Sus scrofa Hydroxysteroid 17-beta dehydrogenase 13 (HSD17B13)

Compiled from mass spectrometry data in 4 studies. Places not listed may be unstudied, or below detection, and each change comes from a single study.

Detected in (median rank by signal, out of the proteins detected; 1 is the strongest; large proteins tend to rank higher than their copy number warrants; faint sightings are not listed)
liver  rank 25 of 1900 (1 study)
pancreas  rank 1500 of 6000 (1 study)

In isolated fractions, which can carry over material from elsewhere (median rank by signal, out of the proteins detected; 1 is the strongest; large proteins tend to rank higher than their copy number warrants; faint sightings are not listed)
liver, microsomes  rank 33 of 1600 (1 study)
liver, cytosol  rank 240 of 1300 (1 study)